**Gallus gallus PRDX1 (Peroxiredoxin-1)**

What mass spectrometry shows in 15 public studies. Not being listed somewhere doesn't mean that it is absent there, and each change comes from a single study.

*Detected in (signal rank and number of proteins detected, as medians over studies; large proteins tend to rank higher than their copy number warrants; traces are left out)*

- midbrain [no. 9 of 5800 (1 study)]
- brain [no. 25 of 6300 (1 study)]
- DF-1 cells (Gallus gallus with Infectious bursal disease virus) [no. 17 of 2900 (1 study)]
- DF-1 cells [no. 22 of 2800 (1 study)]
- DT40 cells [no. 38 of 5100 (2 studies, 35 to 40)]
- liver [no. 61 of 3300 (2 studies, 59 to 63)]
- skeletal muscle [no. 40 of 1000 (1 study)]
- embryonic fibroblasts [no. 86 of 2300 (1 study)]
- bursa of Fabricius (Gallus gallus with Reticuloendotheliosis virus) [no. 160 of 5600 (1 study)]
- upper beak epithelium [no. 110 of 1500 (1 study)]
- breast muscle [no. 140 of 840 (2 studies, 130 to 140)]
- blood plasma [no. 130 of 660 (1 study)]
- egg tooth [no. 230 of 1400 (1 study)]

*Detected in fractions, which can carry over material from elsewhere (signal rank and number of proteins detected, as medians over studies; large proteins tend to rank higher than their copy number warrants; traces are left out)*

- DT40 cells, chromatin [no. 41 of 4200 (1 study)]
- pectoralis major muscle, sarcoplasmic reticulum [no. 120 of 1700 (1 study)]

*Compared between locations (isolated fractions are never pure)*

- migrasomes (collagen) vs cell body, in Gallus gallus embryo cells: 1.5x lower (n=3)
- migrasomes (trypsin) vs cell body, in Gallus gallus embryo cells: 1.6x lower (n=2)